== PiggyBac transposable element derived 5 (Pgbd5), Rattus norvegicus [D3ZSZ4] ==

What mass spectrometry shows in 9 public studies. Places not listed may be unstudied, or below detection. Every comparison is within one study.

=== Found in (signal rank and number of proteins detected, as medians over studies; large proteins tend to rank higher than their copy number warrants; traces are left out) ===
hippocampus	rank 2600 of 6400 (4 studies, 2300 to 3600)
cerebellum molecular layer	rank 2500 of 5100 (1 study)
spinal cord	rank 3100 of 7100 (1 study)
medial amygdala	rank 3000 of 4500 (1 study)
cerebellar white matter	rank 3300 of 4900 (1 study)
frontal cortex	rank 3400 of 4800 (1 study)
INS-1E cells	rank 7000 of 10000 (1 study)

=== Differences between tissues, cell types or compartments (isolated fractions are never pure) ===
Rattus norvegicus INS-1E cells; cytoplasm vs total lysate: 2.6x higher (n=3)